# DihydroUridine Synthase two homolog (dus-2) in Caenorhabditis elegans [Q9XWJ9]

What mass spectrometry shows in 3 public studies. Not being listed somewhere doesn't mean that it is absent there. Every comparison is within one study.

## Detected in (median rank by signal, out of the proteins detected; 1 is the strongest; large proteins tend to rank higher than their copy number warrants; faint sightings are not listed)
• young adult | #3000 of 5400 (1 study)

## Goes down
• UV-B (60 mJ/cm2, 6 h) vs mock treatment — whole L1 larvae of Caenorhabditis elegans (wild type N2) — 1.7x (n=5)
• daf-2(e1370) vs wild type, both at day 15 of adulthood — whole adult C. elegans worms — quantified only in WT day 15 (n=4)